== Cpne3 (Copine 3) in Rattus norvegicus ==

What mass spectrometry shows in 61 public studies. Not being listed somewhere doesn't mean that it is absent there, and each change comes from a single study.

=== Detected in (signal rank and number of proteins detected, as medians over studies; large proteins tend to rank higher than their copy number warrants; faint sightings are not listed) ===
- biotube graft | no. 360 of 1600 (1 study)
- submandibular gland | no. 740 of 4700 (1 study)
- glomerulus | no. 880 of 6200 (1 study)
- oligodendrocyte precursor cells | no. 800 of 3400 (1 study)
- R28 cells | no. 900 of 4200 (1 study)
- left ventricle | no. 1000 of 5400 (1 study)
- INS-1E cells | no. 1200 of 6300 (2 studies, 930 to 1400)
- cultured neuronal cells | no. 1200 of 6300 (1 study)
- left atrium | no. 1100 of 5600 (1 study)
- right ventricle | no. 1100 of 5300 (1 study)
- right atrium | no. 1200 of 5700 (1 study)
- lung | no. 1400 of 7600 (2 studies, 950 to 1800)
- bronchoalveolar lavage fluid | no. 540 of 1100 (1 study)
- kidney tubules | no. 1300 of 5900 (1 study)
- kidney | no. 1300 of 6200 (4 studies, 1100 to 1700)
- NR8383 cells | no. 1300 of 6000 (1 study)
- heart | no. 1200 of 4400 (7 studies, 970 to 2000)
- neurointermediate lobe of pituitary | no. 1500 of 7400 (2 studies, 1100 to 2000)
- spinal cord | no. 1500 of 6700 (2 studies, 430 to 2600)
- trigeminal ganglion | no. 1300 of 4800 (1 study)
- INS-1 cells | no. 1300 of 5000 (1 study)
- heart left ventricle | no. 1100 of 3300 (4 studies, 920 to 1200)
- Sertoli cells | no. 1400 of 4400 (1 study)
- liver | no. 1300 of 3900 (6 studies, 1000 to 1700)
- cardiomyocytes | no. 1400 of 4000 (3 studies, 1200 to 2200)
- primary hepatocytes | no. 1100 of 2200 (1 study)
- urine | no. 1100 of 1900 (1 study)
- colon | no. 1100 of 1800 (1 study)
- skeletal muscle | no. 1600 of 3400 (1 study)
- ovary | no. 1300 of 2400 (1 study)
- primitive heart tube | no. 2300 of 7100 (1 study)
- prostate | no. 1700 of 3900 (1 study)
- cochlea | no. 1300 of 2000 (1 study)
- cardiomyocyte-neuron co-culture | no. 1400 of 2500 (1 study)
- heart primordium | no. 2500 of 7200 (1 study)
- cardiac fibroblasts | no. 1600 of 2800 (1 study)
- astrocytes | no. 2000 of 3700 (1 study)
- testis | no. 2400 of 5600 (1 study)
- bone marrow mesenchymal stromal cells | no. 2800 of 7300 (1 study)
- hippocampus | no. 3300 of 8000 (3 studies, 3200 to 3700)
- brain | no. 3100 of 6100 (2 studies, 2100 to 4200)
- PC12 cells | no. 2400 of 3600 (1 study)
- frontal cortex | no. 3400 of 5800 (2 studies, 3200 to 3700)

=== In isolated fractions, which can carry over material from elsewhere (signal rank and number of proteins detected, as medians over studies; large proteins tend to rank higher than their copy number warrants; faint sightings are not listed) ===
- INS-1E cells, cytoplasm | no. 470 of 6800 (1 study)
- right ventricle, mitochondria | no. 570 of 2500 (1 study)
- brain, synaptic vesicles | no. 750 of 3200 (1 study)

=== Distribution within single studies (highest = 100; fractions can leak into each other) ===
- lung 100, kidney 82, skeletal muscle 45, testis 29
- microvascular fragment spheroids 100, angiotumoroids 76, tumor cell spheroids 48
- fractions of INS-1E cells: cytoplasm 100, whole 31, nucleus 2, membranes 1

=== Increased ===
- angiotumoroid (tumor cells plus microvascular fragments) vs tumor cell spheroid [angiotumoroids of primary rat breast tumor cells co-cultured with adipose-derived microvascular fragments in low-attachment culture vs spheroids of primary rat breast tumor cells grown in low-attachment culture]: 1.6-fold (n=4)
- NHE6 knockout vs wild type [hippocampus of young (1.5-month-old) male rats]: 1.3-fold (n=7)
- NHE6 knockout vs wild type [hippocampus of 8.5-month-old male rats]: 1.4-fold (n=7)

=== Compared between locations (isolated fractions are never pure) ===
- synaptic vesicle fraction vs synaptosome fraction [Rattus norvegicus brain]: quantified only in Synaptic vesicles (n=3)
- cytoplasm vs total lysate [Rattus norvegicus INS-1E cells]: 2.2-fold higher (n=3)
- membrane fraction vs total lysate [Rattus norvegicus INS-1E cells]: 28-fold lower (n=3)
- nucleus vs total lysate [Rattus norvegicus INS-1E cells]: 17-fold lower (n=3)
- leg muscle vs kidney [Rattus norvegicus]: 1.7-fold lower (n=4)
- testis vs kidney [Rattus norvegicus]: 2.7-fold lower (n=4)